**Ubiquitin carboxyl-terminal hydrolase (USP15), Gallus gallus**

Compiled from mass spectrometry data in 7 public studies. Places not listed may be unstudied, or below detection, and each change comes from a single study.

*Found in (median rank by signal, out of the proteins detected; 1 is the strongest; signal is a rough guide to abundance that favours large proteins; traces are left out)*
* bursa of Fabricius (Gallus gallus with Reticuloendotheliosis virus) | rank 990 of 5600 (1 study)
* DT40 cells | rank 1200 of 5100 (2 studies, 960 to 1500)
* brain | rank 2000 of 6300 (1 study)
* chondrogenic micromass culture | rank 2200 of 5900 (1 study)
* midbrain | rank 2400 of 5800 (1 study)
* liver | rank 2600 of 5300 (1 study)

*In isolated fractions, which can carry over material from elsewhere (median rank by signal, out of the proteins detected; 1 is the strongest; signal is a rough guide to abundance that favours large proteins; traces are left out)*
* DT40 cells, chromatin | rank 1300 of 5700 (1 study)